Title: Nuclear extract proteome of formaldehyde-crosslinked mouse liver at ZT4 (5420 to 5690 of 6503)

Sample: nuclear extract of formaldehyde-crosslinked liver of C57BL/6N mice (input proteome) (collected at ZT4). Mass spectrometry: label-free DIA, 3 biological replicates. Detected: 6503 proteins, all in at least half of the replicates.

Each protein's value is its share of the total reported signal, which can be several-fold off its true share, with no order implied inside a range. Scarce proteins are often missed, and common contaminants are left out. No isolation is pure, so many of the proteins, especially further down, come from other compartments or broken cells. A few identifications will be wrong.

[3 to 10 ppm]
{"gene_name": "2310022A10Rik", "protein": "Isoform of Q8R3Y5, RIKEN cDNA 2310022A10 gene"}
{"gene_name": "Abca2", "protein": "ATP-binding cassette sub-family A member 2"}
{"gene_name": "Abhd10", "protein": "Palmitoyl-protein thioesterase ABHD10, mitochondrial"}
{"gene_name": "Acot11", "protein": "Acyl-coenzyme A thioesterase 11"}
{"gene_name": "Adarb1", "protein": "Double-stranded RNA-specific editase 1"}
{"gene_name": "Adgb", "protein": "Androglobin"}
{"gene_name": "Ado", "protein": "2-aminoethanethiol dioxygenase"}
{"gene_name": "Agpat1", "protein": "1-acyl-sn-glycerol-3-phosphate acyltransferase alpha"}
{"gene_name": "Ahcyl1", "protein": "S-adenosylhomocysteine hydrolase-like protein 1"}
{"gene_name": "Ahsa2", "protein": "Activator of 90 kDa heat shock protein ATPase homolog 2"}
{"gene_name": "Amy2a5", "protein": "Pancreatic alpha-amylase 2a5"}
{"gene_name": "Anapc1", "protein": "Anaphase-promoting complex subunit 1"}
{"gene_name": "Ank2", "protein": "Ankyrin-2"}
{"gene_name": "Ankib1", "protein": "Ankyrin repeat and IBR domain-containing protein 1"}
{"gene_name": "Ankrd13a", "protein": "Ankyrin repeat domain-containing protein 13A"}
{"gene_name": "Ankrd40", "protein": "Ankyrin repeat domain-containing protein 40"}
{"gene_name": "Ap1s1", "protein": "AP-1 complex subunit sigma-1A"}
{"gene_name": "Ap5s1", "protein": "Isoform of Q9D742, Adaptor-related protein 5 complex, sigma 1 subunit"}
{"gene_name": "Apol7a", "protein": "Apolipoprotein L 7a"}
{"gene_name": "Apon", "protein": "Apolipoprotein N"}
{"gene_name": "Appl2", "protein": "DCC-interacting protein 13-beta"}
{"gene_name": "Arhgap18", "protein": "Rho GTPase-activating protein 18"}
{"gene_name": "Arhgap31", "protein": "Rho GTPase-activating protein 31"}
{"gene_name": "Arrb1", "protein": "Beta-arrestin-1"}
{"gene_name": "Arrb2", "protein": "Beta-arrestin-2"}
{"gene_name": "Atad2", "protein": "ATPase family AAA domain-containing protein 2"}
{"gene_name": "Atg4b", "protein": "Cysteine protease ATG4B"}
{"gene_name": "Atp9b", "protein": "Probable phospholipid-transporting ATPase IIB"}
{"gene_name": "Atpaf2", "protein": "ATP synthase mitochondrial F1 complex assembly factor 2"}
{"gene_name": "B4galnt1", "protein": "Beta-1,4 N-acetylgalactosaminyltransferase 1"}
{"gene_name": "Bltp3a", "protein": "UHRF1 (ICBP90) binding protein 1"}
{"gene_name": "Bptf", "protein": "Bromodomain PHD finger transcription factor"}
{"gene_name": "Braf", "protein": "Serine/threonine-protein kinase B-raf"}
{"gene_name": "Bud23", "protein": "18S rRNA (guanine-N(7))-methyltransferase"}
{"gene_name": "C6", "protein": "Complement component C6"}
{"gene_name": "C8b", "protein": "Complement component C8 beta chain"}
{"gene_name": "Ccdc59", "protein": "Thyroid transcription factor 1-associated protein 26"}
{"gene_name": "Cenpe", "protein": "Centromere-associated protein E"}
{"gene_name": "Cep43", "protein": "Centrosomal protein 43"}
{"gene_name": "Chd1", "protein": "Chromodomain-helicase-DNA-binding protein 1"}
{"gene_name": "Chd8", "protein": "Chromodomain-helicase-DNA-binding protein 8"}
{"gene_name": "Chmp5", "protein": "Charged multivesicular body protein 5"}
{"gene_name": "Chmp6", "protein": "Charged multivesicular body protein 6"}
{"gene_name": "Chst13", "protein": "Carbohydrate sulfotransferase"}
{"gene_name": "Cnksr3", "protein": "Connector enhancer of kinase suppressor of ras 3"}
{"gene_name": "Coil", "protein": "Coilin"}
{"gene_name": "Cox17", "protein": "Cytochrome c oxidase copper chaperone"}
{"gene_name": "Cox7a2l", "protein": "Cytochrome c oxidase subunit 7A2-like, mitochondrial"}
{"gene_name": "Cpd", "protein": "Carboxypeptidase D"}
{"gene_name": "Crocc", "protein": "Rootletin"}
{"gene_name": "Crybg1", "protein": "Crystallin beta-gamma domain containing 1"}
{"gene_name": "Cyp7b1", "protein": "Cytochrome P450 7B1"}
{"gene_name": "Ddx52", "protein": "Probable ATP-dependent RNA helicase DDX52"}
{"gene_name": "Dhx58", "protein": "ATP-dependent RNA helicase DHX58"}
{"gene_name": "Dip2c", "protein": "Isoform of E9PWR4, Dip2c protein"}
{"gene_name": "Dmac2", "protein": "Distal membrane-arm assembly complex protein 2"}
{"gene_name": "Dnajc10", "protein": "DnaJ homolog subfamily C member 10"}
{"gene_name": "Dnajc21", "protein": "DnaJ homolog subfamily C member 21"}
{"gene_name": "Dock8", "protein": "Dedicator of cytokinesis protein 8"}
{"gene_name": "Dusp28", "protein": "Dual specificity phosphatase 28"}
{"gene_name": "Ehbp1l1", "protein": "EH domain-binding protein 1-like protein 1"}
{"gene_name": "Elp5", "protein": "Elongator complex protein 5"}
{"gene_name": "Emg1", "protein": "Ribosomal RNA small subunit methyltransferase NEP1"}
{"gene_name": "Fam13a", "protein": "Protein FAM13A"}
{"gene_name": "Fam76a", "protein": "Protein FAM76A"}
{"gene_name": "Fam76b", "protein": "Protein FAM76B"}
{"gene_name": "Fes", "protein": "Tyrosine-protein kinase Fes/Fps"}
{"gene_name": "Fgf1", "protein": "Fibroblast growth factor 1"}
{"gene_name": "Fhip1b", "protein": "FHF complex subunit HOOK-interacting protein 1B"}
{"gene_name": "Fibp", "protein": "Acidic fibroblast growth factor intracellular-binding protein"}
{"gene_name": "Fitm2", "protein": "Acyl-coenzyme A diphosphatase FITM2"}
{"gene_name": "Fiz1", "protein": "Flt3-interacting zinc finger protein 1"}
{"gene_name": "Fmnl2", "protein": "Formin-like protein 2"}
{"gene_name": "Foxp1", "protein": "Forkhead box protein P1"}
{"gene_name": "Fra10ac1", "protein": "Protein FRA10AC1 homolog"}
{"gene_name": "Frmd4a", "protein": "FERM domain-containing protein 4A"}
{"gene_name": "Ftsj3", "protein": "pre-rRNA 2'-O-ribose RNA methyltransferase FTSJ3"}
{"gene_name": "Fut8", "protein": "Alpha-(1,6)-fucosyltransferase"}
{"gene_name": "Ganc", "protein": "Neutral alpha-glucosidase C"}
{"gene_name": "Gca", "protein": "Grancalcin"}
{"gene_name": "Get4", "protein": "Golgi to ER traffic protein 4 homolog"}
{"gene_name": "Ggt5", "protein": "Glutathione hydrolase 5 proenzyme"}
{"gene_name": "Gnb5", "protein": "Guanine nucleotide-binding protein subunit beta-5"}
{"gene_name": "Gpat4", "protein": "Glycerol-3-phosphate acyltransferase 4"}
{"gene_name": "Gpx7", "protein": "Glutathione peroxidase 7"}
{"gene_name": "Gse1", "protein": "Genetic suppressor element 1"}
{"gene_name": "Gtf2b", "protein": "Transcription initiation factor IIB"}
{"gene_name": "H2-T23", "protein": "H-2 class I histocompatibility antigen, D-37 alpha chain"}
{"gene_name": "Hbb-y", "protein": "Hemoglobin subunit epsilon-Y2"}
{"gene_name": "Hccs", "protein": "Holocytochrome c-type synthase"}
{"gene_name": "Hdgfl3", "protein": "Hepatoma-derived growth factor-related protein 3"}
{"gene_name": "Hgfac", "protein": "Hepatocyte growth factor activator serine protease"}
{"gene_name": "Hgh1", "protein": "Protein HGH1 homolog"}
{"gene_name": "Hk2", "protein": "Hexokinase-2"}
{"gene_name": "Homer3", "protein": "Homer protein homolog 3"}
{"gene_name": "Hspa12a", "protein": "Heat shock 70 kDa protein 12A"}
{"gene_name": "Icam1", "protein": "Intercellular adhesion molecule 1"}
{"gene_name": "Idnk", "protein": "Probable gluconokinase"}
{"gene_name": "Igf2bp3", "protein": "Insulin-like growth factor 2 mRNA-binding protein 3"}
{"gene_name": "Igfbp5", "protein": "Insulin-like growth factor-binding protein 5"}
{"gene_name": "Ilrun", "protein": "Protein ILRUN"}
{"gene_name": "Inpp5f", "protein": "Phosphatidylinositide phosphatase SAC2"}
{"gene_name": "Ints2", "protein": "Integrator complex subunit 2"}
{"gene_name": "Irgq", "protein": "Immunity-related GTPase family Q protein"}
{"gene_name": "Isca1", "protein": "Iron-sulfur cluster assembly 1 homolog, mitochondrial"}
{"gene_name": "Itga2b", "protein": "Integrin alpha-IIb"}
{"gene_name": "Itga6", "protein": "Integrin alpha-6"}
{"gene_name": "Kctd10", "protein": "BTB/POZ domain-containing adapter for CUL3-mediated RhoA degradation protein 3"}
{"gene_name": "Kdm5a", "protein": "Lysine-specific demethylase 5A"}
{"gene_name": "Kdr", "protein": "Vascular endothelial growth factor receptor 2"}
{"gene_name": "Kiaa0319l", "protein": "Dyslexia-associated protein KIAA0319-like protein"}
{"gene_name": "Kiaa2013", "protein": "Uncharacterized protein KIAA2013"}
{"gene_name": "Krt20", "protein": "Keratin, type I cytoskeletal 20"}
{"gene_name": "Lipc", "protein": "Hepatic triacylglycerol lipase"}
{"gene_name": "Lpin1", "protein": "Phosphatidate phosphatase LPIN1"}
{"gene_name": "Lyz2", "protein": "Lysozyme C-2"}
{"gene_name": "Lzts3", "protein": "Leucine zipper putative tumor suppressor 3"}
{"gene_name": "Map4k3", "protein": "Mitogen-activated protein kinase kinase kinase kinase 3"}
{"gene_name": "Mark3", "protein": "MAP/microtubule affinity-regulating kinase 3"}
{"gene_name": "Masp1", "protein": "Mannan-binding lectin serine protease 1"}
{"gene_name": "Matn4", "protein": "Matrilin-4"}
{"gene_name": "Mcc", "protein": "Isoform of G3UW40, Mutated in colorectal cancers"}
{"gene_name": "Mcfd2", "protein": "Multiple coagulation factor deficiency protein 2 homolog"}
{"gene_name": "Med12", "protein": "Mediator of RNA polymerase II transcription subunit 12"}
{"gene_name": "Med14", "protein": "Mediator of RNA polymerase II transcription subunit 14"}
{"gene_name": "Med28", "protein": "Mediator of RNA polymerase II transcription subunit 28"}
{"gene_name": "Med4", "protein": "Mediator of RNA polymerase II transcription subunit 4"}
{"gene_name": "Mettl14", "protein": "N(6)-adenosine-methyltransferase non-catalytic subunit METTL14"}
{"gene_name": "Mga", "protein": "MAX gene-associated protein"}
{"gene_name": "Mid1", "protein": "E3 ubiquitin-protein ligase Midline-1"}
{"gene_name": "Mmrn1", "protein": "Multimerin-1"}
{"gene_name": "Mob3a", "protein": "MOB kinase activator 3A"}
{"gene_name": "Mpo", "protein": "Myeloperoxidase"}
{"gene_name": "Msh2", "protein": "DNA mismatch repair protein Msh2"}
{"gene_name": "Nabp2", "protein": "SOSS complex subunit B1"}
{"gene_name": "Nceh1", "protein": "Neutral cholesterol ester hydrolase 1"}
{"gene_name": "Ncf1", "protein": "Neutrophil cytosol factor 1"}
{"gene_name": "Ndufa3", "protein": "NADH dehydrogenase [ubiquinone] 1 alpha subcomplex subunit 3"}
{"gene_name": "Nfkbib", "protein": "NF-kappa-B inhibitor beta"}
{"gene_name": "Nfya", "protein": "Nuclear transcription factor Y subunit alpha"}
{"gene_name": "Nol11", "protein": "Nucleolar protein 11"}
{"gene_name": "Nol7", "protein": "U3 small nucleolar RNA-associated protein NOL7"}
{"gene_name": "Nom1", "protein": "Nucleolar MIF4G domain-containing protein 1"}
{"gene_name": "Npc1", "protein": "NPC intracellular cholesterol transporter 1"}
{"gene_name": "Nr1d1", "protein": "Nuclear receptor subfamily 1 group D member 1"}
{"gene_name": "Nr2c2", "protein": "Nuclear receptor subfamily 2 group C member 2"}
{"gene_name": "Nsmce2", "protein": "E3 SUMO-protein ligase NSE2"}
{"gene_name": "Nsun5", "protein": "28S rRNA (cytosine-C(5))-methyltransferase"}
{"gene_name": "Ormdl1", "protein": "ORM1-like protein 1"}
{"gene_name": "Osgep", "protein": "tRNA N6-adenosine threonylcarbamoyltransferase"}
{"gene_name": "P3h1", "protein": "Prolyl 3-hydroxylase 1"}
{"gene_name": "Pan3", "protein": "PAN2-PAN3 deadenylation complex subunit Pan3"}
{"gene_name": "Pank1", "protein": "Pantothenate kinase 1"}
{"gene_name": "Parp4", "protein": "Protein mono-ADP-ribosyltransferase PARP4"}
{"gene_name": "Pars2", "protein": "Probable proline--tRNA ligase, mitochondrial"}
{"gene_name": "Pcdhgc3", "protein": "Protocadherin gamma C3"}
{"gene_name": "Pdcl", "protein": "Phosducin-like protein"}
{"gene_name": "Pde4c", "protein": "3',5'-cyclic-AMP phosphodiesterase 4C"}
{"gene_name": "Pde6d", "protein": "Retinal rod rhodopsin-sensitive cGMP 3',5'-cyclic phosphodiesterase subunit delta"}
{"gene_name": "Pdgfrb", "protein": "Platelet-derived growth factor receptor beta"}
{"gene_name": "Pdp1", "protein": "[Pyruvate dehydrogenase [acetyl-transferring]]-phosphatase 1, mitochondrial"}
{"gene_name": "Pecam1", "protein": "Platelet endothelial cell adhesion molecule"}
{"gene_name": "Phf6", "protein": "PHD finger protein 6"}
{"gene_name": "Phlda1", "protein": "Pleckstrin homology-like domain family A member 1"}
{"gene_name": "Plcd1", "protein": "1-phosphatidylinositol 4,5-bisphosphate phosphodiesterase delta-1"}
{"gene_name": "Plekhf2", "protein": "Pleckstrin homology domain-containing family F member 2"}
{"gene_name": "Plekho2", "protein": "Pleckstrin homology domain-containing family O member 2"}
{"gene_name": "Plscr1", "protein": "Phospholipid scramblase 1"}
{"gene_name": "Plscr3", "protein": "Phospholipid scramblase 3"}
{"gene_name": "Plxna4", "protein": "Plexin-A4"}
{"gene_name": "Plxnc1", "protein": "Plexin-C1"}
{"gene_name": "Plxnd1", "protein": "Plexin-D1"}
{"gene_name": "Pnisr", "protein": "Arginine/serine-rich protein PNISR"}
{"gene_name": "Polr1a", "protein": "DNA-directed RNA polymerase I subunit RPA1"}
{"gene_name": "Polr2m", "protein": "DNA-directed RNA polymerase II subunit GRINL1A"}
{"gene_name": "Prkcd", "protein": "Protein kinase C delta type"}
{"gene_name": "Prxl2c", "protein": "Peroxiredoxin-like 2C"}
{"gene_name": "Ptcd1", "protein": "Pentatricopeptide repeat-containing protein 1, mitochondrial"}
{"gene_name": "Ptpra", "protein": "Receptor-type tyrosine-protein phosphatase alpha"}
{"gene_name": "Pttg1ip", "protein": "Pituitary tumor-transforming gene 1 protein-interacting protein"}
{"gene_name": "Pyroxd2", "protein": "Pyridine nucleotide-disulfide oxidoreductase domain-containing protein 2"}
{"gene_name": "Q8C5K5", "protein": "Uncharacterized protein CXorf38 homolog"}
{"gene_name": "Qrsl1", "protein": "Glutamyl-tRNA(Gln) amidotransferase subunit A, mitochondrial"}
{"gene_name": "R3hdm1", "protein": "R3H domain containing 1"}
{"gene_name": "Rab22a", "protein": "Ras-related protein Rab-22A"}
{"gene_name": "Rab35", "protein": "Ras-related protein Rab-35"}
{"gene_name": "Rab3ip", "protein": "Rab-3A-interacting protein"}
{"gene_name": "Rap2a", "protein": "Ras-related protein Rap-2a"}
{"gene_name": "Rfx5", "protein": "DNA-binding protein Rfx5"}
{"gene_name": "Ric8a", "protein": "Chaperone Ric-8A"}
{"gene_name": "Rmc1", "protein": "Regulator of MON1-CCZ1 complex"}
{"gene_name": "Rmnd1", "protein": "Required for meiotic nuclear division protein 1 homolog"}
{"gene_name": "Rnf126", "protein": "E3 ubiquitin-protein ligase RNF126"}
{"gene_name": "Rnf141", "protein": "RING finger protein 141"}
{"gene_name": "Rpp40", "protein": "Ribonuclease P protein subunit p40"}
{"gene_name": "Rps6ka3", "protein": "Ribosomal protein S6 kinase alpha-3"}
{"gene_name": "Rwdd4", "protein": "RWD domain-containing protein 4"}
{"gene_name": "Samd4b", "protein": "Protein Smaug homolog 2"}
{"gene_name": "Sdr39u1", "protein": "Epimerase family protein SDR39U1"}
{"gene_name": "Senp1", "protein": "Sentrin-specific protease 1"}
{"gene_name": "Sh2d4a", "protein": "SH2 domain-containing protein 4A"}
{"gene_name": "Sirt4", "protein": "NAD-dependent protein lipoamidase sirtuin-4, mitochondrial"}
{"gene_name": "Slc10a1", "protein": "Hepatic sodium/bile acid cotransporter"}
{"gene_name": "Slc12a4", "protein": "Solute carrier family 12 member 4"}
{"gene_name": "Slc3a2", "protein": "Amino acid transporter heavy chain SLC3A2"}
{"gene_name": "Slc44a1", "protein": "Choline transporter-like protein 1"}
{"gene_name": "Slc4a2", "protein": "Anion exchange protein 2"}
{"gene_name": "Slco1a1", "protein": "Solute carrier organic anion transporter family member 1A1"}
{"gene_name": "Slco2a1", "protein": "Solute carrier organic anion transporter family member 2A1"}
{"gene_name": "Smg1", "protein": "Serine/threonine-protein kinase SMG1"}
{"gene_name": "Smim12", "protein": "Small integral membrane protein 12"}
{"gene_name": "Smyd3", "protein": "Histone-lysine N-methyltransferase SMYD3"}
{"gene_name": "Snx24", "protein": "Sorting nexin-24"}
{"gene_name": "Spryd7", "protein": "SPRY domain-containing protein 7"}
{"gene_name": "Sra1", "protein": "Steroid receptor RNA activator 1"}
{"gene_name": "Srfbp1", "protein": "Serum response factor-binding protein 1"}
{"gene_name": "Srpk2", "protein": "SRSF protein kinase 2"}
{"gene_name": "Stmn1", "protein": "Stathmin"}
{"gene_name": "Stx6", "protein": "Syntaxin-6"}
{"gene_name": "Tab1", "protein": "TGF-beta-activated kinase 1 and MAP3K7-binding protein 1"}
{"gene_name": "Tada1", "protein": "Transcriptional adapter 1"}
{"gene_name": "Tax1bp3", "protein": "Tax1-binding protein 3"}
{"gene_name": "Tbcd", "protein": "Tubulin-specific chaperone D"}
{"gene_name": "Tbck", "protein": "TBC domain-containing protein kinase-like protein"}
{"gene_name": "Tcp11l2", "protein": "T-complex protein 11-like protein 2"}
{"gene_name": "Tgtp2/Tgtp1", "protein": "T-cell-specific guanine nucleotide triphosphate-binding protein 2"}
{"gene_name": "Them4", "protein": "Acyl-coenzyme A thioesterase THEM4"}
{"gene_name": "Thumpd3", "protein": "tRNA (guanine(6)-N(2))-methyltransferase THUMP3"}
{"gene_name": "Tmem106b", "protein": "Transmembrane protein 106B"}
{"gene_name": "Tmem126b", "protein": "Complex I assembly factor TMEM126B, mitochondrial"}
{"gene_name": "Tmem176b", "protein": "Transmembrane protein 176B"}
{"gene_name": "Tmem259", "protein": "Membralin"}
{"gene_name": "Tmem41b", "protein": "Transmembrane protein 41B"}
{"gene_name": "Tnrc18", "protein": "Trinucleotide repeat-containing gene 18 protein"}
{"gene_name": "Tox4", "protein": "TOX high mobility group box family member 4"}
{"gene_name": "Tp53inp2", "protein": "Tumor protein p53-inducible nuclear protein 2"}
{"gene_name": "Tpd52", "protein": "Tumor protein D52"}
{"gene_name": "Traf6", "protein": "TNF receptor-associated factor 6"}
{"gene_name": "Trio", "protein": "Triple functional domain protein"}
{"gene_name": "Trmt11", "protein": "tRNA (guanine(10)-N(2))-methyltransferase TRMT11"}
{"gene_name": "Trmt61a", "protein": "tRNA (adenine(58)-N(1))-methyltransferase catalytic subunit TRMT61A"}
{"gene_name": "Tsc1", "protein": "Hamartin"}
{"gene_name": "Ttc39b", "protein": "Tetratricopeptide repeat protein 39B"}
{"gene_name": "Ttc39c", "protein": "Tetratricopeptide repeat protein 39C"}
{"gene_name": "Tubb4a", "protein": "Tubulin beta-4A chain"}
{"gene_name": "Tut1", "protein": "Speckle targeted PIP5K1A-regulated poly(A) polymerase"}
{"gene_name": "Uba3", "protein": "NEDD8-activating enzyme E1 catalytic subunit"}
{"gene_name": "Ubr7", "protein": "Putative E3 ubiquitin-protein ligase UBR7"}
{"gene_name": "Unk", "protein": "RING finger protein unkempt homolog"}
{"gene_name": "Urb2", "protein": "URB2 ribosome biogenesis 2 homolog (S. cerevisiae)"}
{"gene_name": "Vav1", "protein": "Proto-oncogene vav"}
{"gene_name": "Vav2", "protein": "Guanine nucleotide exchange factor VAV2"}
{"gene_name": "Vps37b", "protein": "Vacuolar protein sorting-associated protein 37B"}
{"gene_name": "Vps8", "protein": "Vacuolar protein sorting-associated protein 8 homolog"}
{"gene_name": "Wdr3", "protein": "WD repeat-containing protein 3"}
{"gene_name": "Wdr37", "protein": "WD repeat-containing protein 37"}
{"gene_name": "Wdr7", "protein": "WD repeat-containing protein 7"}
{"gene_name": "Wdr75", "protein": "WD repeat-containing protein 75"}
{"gene_name": "Wipf2", "protein": "WAS/WASL-interacting protein family member 2"}
{"gene_name": "Xpnpep1", "protein": "Xaa-Pro aminopeptidase 1"}
{"gene_name": "Yif1b", "protein": "Protein YIF1B"}
{"gene_name": "Yod1", "protein": "Ubiquitin thioesterase OTU1"}
{"gene_name": "Zcchc2", "protein": "Zinc finger CCHC domain-containing protein 2"}
{"gene_name": "Zfp444", "protein": "Zinc finger protein 444"}
{"gene_name": "Zfp644", "protein": "Isoform of E9QA22, Zinc finger protein 644"}
{"gene_name": "Znf24", "protein": "Zinc finger protein 24"}
{"gene_name": "Znf281", "protein": "Zinc finger protein 281"}
{"gene_name": "Znf800", "protein": "Zinc finger protein 800"}
{"gene_name": "Znf827", "protein": "Zinc finger protein 827"}
{"gene_name": "Zng1", "protein": "Zinc-regulated GTPase metalloprotein activator 1"}
{"gene_name": "Zscan21", "protein": "Zinc finger and SCAN domain-containing protein 21"}